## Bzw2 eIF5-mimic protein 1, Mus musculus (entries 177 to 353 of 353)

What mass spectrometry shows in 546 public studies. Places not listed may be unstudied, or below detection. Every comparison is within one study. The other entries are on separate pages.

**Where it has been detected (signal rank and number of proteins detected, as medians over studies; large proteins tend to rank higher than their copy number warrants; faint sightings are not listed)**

reticulocytes	#1200 of 2000 (1 study)
triceps brachii muscle	#1200 of 2000 (1 study)
cardiac endothelial cells	#1300 of 2100 (1 study)
subcutaneous adipose tissue	#2600 of 8700 (1 study)
pancreatic islets	#2600 of 8400 (3 studies, 1700 to 4200)
striatum	#2400 of 7200 (4 studies, 1600 to 4500)
visceral adipose tissue	#2700 of 8700 (1 study)
morula	#1900 of 4300 (2 studies)
cortico-hippocampal neurons	#1800 of 3800 (1 study)
mIMCD-3 cells	#2100 of 5100 (2 studies, 1200 to 3000)
γδT17 cells	#2300 of 6100 (1 study)
MIN6 cells	#2200 of 5600 (2 studies, 1900 to 2500)
lung tumor	#2100 of 5000 (2 studies, 1400 to 2700)
calvarial osteoblasts	#2000 of 4800 (1 study)
blood myeloid cells	#2300 of 6000 (1 study)
preosteoclasts	#2200 of 5600 (1 study)
gonadal adipose tissue	#2400 of 6400 (1 study)
cultured microglia	#2500 of 7000 (1 study)
ileum	#2400 of 6100 (1 study)
forebrain excitatory neurons	#2100 of 4700 (1 study)
liver sinusoidal endothelial cells	#2500 of 6500 (1 study)
distal colon	#2400 of 6000 (1 study)
subcutaneous white adipose tissue	#2400 of 5900 (2 studies, 2300 to 2400)
bone marrow-derived macrophages	#2500 of 6300 (6 studies, 1400 to 2700)
intestine	#2800 of 7600 (3 studies, 1700 to 3400)
brown adipose tissue	#2200 of 4700 (7 studies, 810 to 2600)
small cell lung cancer cells	#2400 of 5700 (1 study)
mesangial cells	#1900 of 3500 (1 study)
proximal colon	#2500 of 5900 (1 study)
forebrain	#2800 of 7600 (1 study)
tendon	#2000 of 3600 (1 study)
lens fiber cells	#1600 of 2400 (1 study)
forearm bone	#2600 of 6400 (1 study)
femur	#2600 of 6200 (1 study)
sublingual gland	#2100 of 3900 (1 study)
colon epithelial cells	#2500 of 5800 (4 studies, 990 to 3000)
nucleus accumbens	#2500 of 5400 (1 study)
cerebral cortex	#2800 of 6600 (7 studies, 210 to 4000)
pelvis	#2700 of 6100 (1 study)
C2C12 myotubes	#2100 of 3800 (3 studies, 1900 to 4500)
mini-oocytes	#2700 of 6000 (1 study)
mast cells	#2900 of 6600 (1 study)
glomeruli	#3500 of 9700 (1 study)
induced regulatory T cells	#2200 of 3800 (1 study)
saliva	#1900 of 2700 (1 study)
epididymal white adipose tissue	#2600 of 5500 (2 studies, 2000 to 3300)
calvaria	#2400 of 4600 (1 study)
kidney	#2800 of 6000 (15 studies, middle half 2500 to 3400)
prefrontal cortex	#2900 of 6300 (2 studies, 2500 to 3200)
liver	#2800 of 5700 (46 studies, middle half 2200 to 3300)
lung	#3100 of 7000 (9 studies, middle half 2600 to 3900)
gonadal white adipocytes	#3300 of 7600 (1 study)
liver-recruited macrophages	#2600 of 4600 (1 study)
astrocytes	#3100 of 6800 (2 studies, 2500 to 3700)
MEF cells	#2700 of 5100 (1 study)
kidney medullary cells	#2500 of 4200 (1 study)
brain	#3100 of 6600 (21 studies, middle half 2500 to 4100)
bone marrow monocytes	#2500 of 4100 (1 study)
macrophages	#2900 of 5500 (2 studies, 2200 to 3600)
forepaw	#2300 of 3500 (1 study)
cerebellum	#3100 of 6300 (6 studies, 1400 to 4600)
Hoxb8-derived neutrophils	#2500 of 3900 (1 study)
kidney tubules	#3100 of 6100 (2 studies, 2200 to 4000)
lineage-negative bone marrow cells	#2500 of 4000 (1 study)
microglia	#3100 of 6000 (7 studies, 590 to 3600)
Y1 cells	#2400 of 3400 (1 study)
kidney glomerulus	#3900 of 8800 (1 study)
adipose tissue	#3400 of 6500 (1 study)
hippocampus	#3200 of 5800 (19 studies, middle half 2300 to 3600)
hepatoma cells	#3900 of 8600 (1 study)
colon epithelium (Mus musculus with Citrobacter rodentium)	#3400 of 6300 (1 study)
pericytes	#3100 of 5000 (1 study)
spermatogonia	#3400 of 5900 (2 studies, 2400 to 4400)
intestinal epithelial cells	#3800 of 7300 (1 study)
cecum	#2900 of 4200 (1 study)
spermatocytes	#3900 of 7000 (1 study)
spinal cord	#3900 of 6900 (1 study)
brain endothelial cells	#4100 of 7200 (1 study)
hepatocytes	#4100 of 7100 (2 studies, 3700 to 4500)
thalamus	#5800 of 8800 (1 study)

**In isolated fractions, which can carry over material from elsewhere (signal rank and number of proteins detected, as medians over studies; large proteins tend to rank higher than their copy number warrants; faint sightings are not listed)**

mesothelial cells, cytosol	#200 of 4200 (1 study)
mesothelial cells, membranes	#440 of 6000 (1 study)
small intestinal epithelial cells, cytosol	#450 of 4900 (1 study)
C2C12 cells, cytoplasm	#630 of 6900 (1 study)
gastrocnemius muscle, soluble fraction	#500 of 4300 (1 study)
embryonic stem cells, nucleus	#520 of 4200 (1 study)
heart left ventricle, soluble fraction	#510 of 3800 (1 study)
retina photoreceptor segments, photoreceptor segments	#600 of 3000 (1 study)
bone marrow, cytoplasm	#940 of 7300 (1 study)
skeletal muscle, soluble fraction	#610 of 3100 (1 study)
small intestinal epithelial cells, membranes	#1000 of 6400 (1 study)
frontal cortex, synaptosomes	#700 of 3000 (1 study)
stem cells, chromatin	#850 of 4300 (1 study)
embryonic stem cells, cytosol	#820 of 3300 (1 study)
T-cell blasts, T-cell immunological synaptosomes	#850 of 3300 (1 study)
retina outer nuclear layer, outer nuclear layer	#840 of 3200 (1 study)
iKras PDAC cells, RNA-bound proteins (OOPS interface)	#790 of 2600 (1 study)
embryonic stem cells, chromatin	#1400 of 7900 (1 study)
pancreas, soluble fraction	#1000 of 4000 (1 study)
heart, membranes	#1200 of 4900 (1 study)
brown adipose tissue, mitochondria	#1200 of 4300 (1 study)
epiblast stem cells, chromatin	#1200 of 4000 (1 study)
cortical neuron neurites, neurites	#1300 of 4500 (1 study)
cortical neuron soma, soma	#1500 of 5800 (1 study)
bone marrow, membranes	#2000 of 8500 (1 study)
pluripotent stem cells, chromatin	#1600 of 5600 (1 study)

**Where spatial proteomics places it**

cytosol	RAW264.7 cells

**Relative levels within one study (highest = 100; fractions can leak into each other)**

thymus 100, spleen 59, lung 16
blastocyst 100, morula 85, 8-cell embryo 70, 4-cell embryo 35, down to late 2-cell embryo 13
skeletal muscle 100, muscle-tendon junction 96, tendon 28
BV-2 cells 100, cultured microglia 17, microglia 13
heart 100, small intestine 80, stomach 73, bone marrow 73, down to lung 29
paw skin 100, dorsal root ganglion 11, sciatic nerve 8, dorsal spinal cord 6
fractions of 4T1 cells: large extracellular vesicles 100, blebbisomes 87, 2800 g pellet 73, small extracellular vesicles 61, down to motile vesicles 22

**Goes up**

8-cell embryo vs 4-cell embryo, in mouse oocytes and preimplantation embryos: 2-fold (n=3)
LPS + IL-4 stimulation vs naive, in primary B cells from mouse lymph nodes, activated in culture: 4.3-fold (n=3)
activated vs naive, in primary B cells from mouse lymph nodes: 5-fold (n=3)
LPS and IL-4 (24 h) vs naive, in CD19+ B cells sorted from lymph nodes of adult C57BL/6 mice: 3.3-fold (n=3)
anti-CD40 (40 h) vs naive, in B cells purified from lymph nodes of adult C57BL/6 mice: 3.2-fold (n=3)
anti-CD40 + IL-4 (40 h) vs naive, in B cells purified from lymph nodes of adult C57BL/6 mice: 3.5-fold (n=3)
anti-IgM (40 h) vs naive, in B cells purified from lymph nodes of adult C57BL/6 mice: 5.9-fold (n=3)
anti-IgM + anti-CD40 (40 h) vs naive, in B cells purified from lymph nodes of adult C57BL/6 mice: 6.5-fold (n=3); this study has 2 more such comparisons
leukemia with heterozygous mutant IL7R vs control pro/pre-B cells, in sorted CD45-intermediate B220-intermediate IgM-negative pro- and pre-B cell precursors from bone marrow of mice: 1.8-fold (n=3)
leukemia with homozygous mutant IL7R vs control pro/pre-B cells, in sorted CD45-intermediate B220-intermediate IgM-negative pro- and pre-B cell precursors from bone marrow of mice: 1.6-fold (n=3)
day 3 vs day 0 of reprogramming, wild-type, in mouse embryonic fibroblasts and early iPSC colonies during reprogramming with Yamanaka factors: 2.1-fold (n=3)
day 3 vs day 0 of reprogramming, CYLD-deficient, in mouse embryonic fibroblasts and early iPSC colonies during reprogramming with Yamanaka factors: 2.8-fold (n=3)
Dmxl1 and Dmxl2 double knockout vs control sgRNA, in conditioned Opti-MEM medium (secretome) of doxycycline-induced Cas9 mouse embryonic fibroblasts: 2.9-fold (n=5)
late 2-cell embryo vs late 1-cell embryo, in mouse oocytes and preimplantation embryos: quantified only in late 2-cell (n=3)
MC38 liver metastases vs intact liver, in decellularized and ECM-enriched liver of C57BL/6 mice: 8.1-fold (n=4)
MYC-driven hepatocellular carcinoma (MYC on) vs normal liver (MYC off), in liver of LAP-tTA/tetO-MYC mice: 1.6-fold (n=9)
liver-specific Lonp1 knockout vs wild type, in liver of mice: 1.7-fold (n=3)
IL-4 vs untreated, in cultured primary mouse mast cells: 1.7-fold (n=4)
IgE and IL-4 vs untreated, in cultured primary mouse mast cells: 1.6-fold (n=4)
IL-4 and IL-33 vs untreated, in cultured primary mouse mast cells: 1.6-fold (n=4)
IgE, IL-4 and IL-33 vs untreated, in cultured primary mouse mast cells: 1.9-fold (n=4)
low arginine vs normal arginine medium, both with DMSO, in mouse MBEC4 brain microvascular endothelial cells: 1.6-fold (n=3)
24 h activation with anti-CD3/CD28 vs resting, young mice, in naive CD4+ T cells purified from spleens of mice: 1.5-fold (n=3)
IFN-γ activation vs resting, in phagosomes isolated from RAW264.7 mouse macrophages: 2-fold (n=3)
round spermatids vs late diplotene spermatocytes, in sorted male germ cells from mouse testis: 1.9-fold (n=3)
spared nerve injury vs sham surgery, 14 days after, in sciatic nerve of 4-week-old female mice: 1.5-fold (n=5)

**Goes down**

trametinib plus nintedanib (7 days) vs untreated, in secreted proteins in concentrated culture supernatant of mouse 9091 pancreatic cancer cells: 1.7-fold (n=3)
Myc knockout vs control, in splenic follicular B cells from mice, sorted and activated in culture with anti-IgM and IL-4 for 24 h: 3.4-fold (n=3)
4 weeks vs 1 week of age, in brain of C57BL/6J mice: 4.6-fold (n=9)
Zbed6 knockout vs wild type, in C2C12 mouse myoblast cells: 2-fold
CD3/CD28 activation for 48 h vs non-stimulated, empty vector, in primary CD4+ T cells from mice transduced with an empty vector: 1.8-fold (n=4)
Beng50 vs untreated, wild-type cells, in cultured mouse cells with wild-type ZNG1: 2-fold (n=4)
CYLD-deficient vs wild-type, day 4 of reprogramming, in mouse embryonic fibroblasts and early iPSC colonies during reprogramming with Yamanaka factors: 1.6-fold (n=3)
Bud23 knockout (Mck-Cre) vs Cre-negative littermate control, in hearts of 26-day-old Bud23 fl/fl mice: 2.7-fold (n=3)
AAV wild-type Rbm20 vs PBS, in wild-type mice, in hearts of mice: 1.3-fold (n=4)
day 4 neutrophils vs day 0 progenitors, control cells, in neutrophils differentiated from mouse Hoxb8 cells for 4 days vs mouse Hoxb8 cell-derived progenitors, before differentiation: 4.9-fold (n=3)
differentiated enterocyte-like state (Wnt inhibition with IWP-2) vs crypt-like state (Wnt stimulation with CHIR99021), in mini-gut organoids grown from mouse Lgr5+ intestinal stem cells in Matrigel: 1.6-fold (n=3)
differentiated (Wnt inhibition, IWP-2) vs crypt-like (Wnt stimulation, CHIR99021), in mini-gut organoids grown in Matrigel from mouse Lgr5+ intestinal stem cells: 1.6-fold (n=3)
4 weeks vs 1 week of age, in kidney of C57BL/6J mice: 2.2-fold (n=10)
day 21 vs day 7 of osteogenic differentiation, in matrix vesicles isolated from extracellular matrix of MC3T3-E1 mouse osteoblast cultures: 1.5-fold (n=3)
tirapazamine-resistant subline (kept in 5 µM tirapazamine) vs parental line, in mouse MH22a hepatoma cells: 1.4-fold (n=3)
APP NL-G-F knock-in vs wild type, 12 months old, in CD11b-positive microglia isolated from cerebrum of mice: 1.7-fold (n=3)
postnatal day 5 vs day 2, in oocytes isolated from mouse ovaries: 2-fold (n=6)
Ube2h conditional knockout (Vav1-Cre) vs wild type, in sorted blood reticulocytes of mice: 1.3-fold (n=3)
Pkp2 conditional knockout vs control, in right ventricle of mice: 1.6-fold (n=5)
14-week-old vs 4-week-old females, in sciatic nerve of C57BL/6J mice: 2-fold (n=3)
zygotene vs leptotene spermatocytes, in sorted male germ cells from mouse testis: 10-fold (n=3)
early diplotene vs late pachytene spermatocytes, in sorted male germ cells from mouse testis: quantified only in Late pachytene (n=3)

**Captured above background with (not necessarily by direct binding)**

CD5-OST pull-down vs wild-type control pull-down, anti-CD3 and anti-CD4 stimulation for 300 s, in Strep-Tactin pull-downs from short-term expanded primary CD4+ T cells of mice: quantified only in CD5 300 s (n=3)
SSBP1 antibody vs PABPC1 antibody, in antibody-guided proximity-labeling pull-downs from mouse RAW264.7 macrophage cells: 5.9-fold (n=3)

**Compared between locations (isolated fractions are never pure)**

MoVes vs small EVs, in extracellular vesicles from mouse 4T1 breast cancer cells: 2.1-fold lower (n=3)
MoVes vs large EVs, in extracellular vesicles from mouse 4T1 breast cancer cells: 4.4-fold lower (n=3)
dorsal spinal cord vs dorsal root ganglia, in Mus musculus: 1.7-fold lower (n=6)
liver vs brain, in Mus musculus: 1.6-fold higher (n=2)
nucleus vs whole cell input, in mouse neural stem cells: 1.7-fold higher (n=4)
outer nuclear layer vs photoreceptor segments, in control mice, in Mus musculus: 1.7-fold lower (n=6)
epithelial cell-enriched fraction vs whole jejunum tissue, in Mus musculus: 1.6-fold lower (n=9)
exosomes vs parental cell lysate, in Mus musculus T-cell blasts: 1.6-fold lower (n=3)
exosomes vs parental cell lysate, in Mus musculus T-cell blasts: 1.7-fold lower (n=3)
tendon vs central muscle, in soleus muscle of mice, dissected into parts: 3.3-fold lower (n=4)
tendon vs muscle-tendon junction, in soleus muscle of mice, dissected into parts: 3.6-fold lower (n=4)

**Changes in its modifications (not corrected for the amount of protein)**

S412 phosphorylation (Q91VK1): Fgfr2 lacking exon 18 overexpression vs GFP, in mouse NMuMG mammary epithelial cells stably expressing the indicated construct: 2.1-fold higher (n=4)
Y233 phosphotyrosine (Q91VK1): Fgfr2 lacking exon 18 vs full-length Fgfr2, in mouse NMuMG mammary epithelial cells stably expressing the indicated construct: 2.3-fold higher (n=3)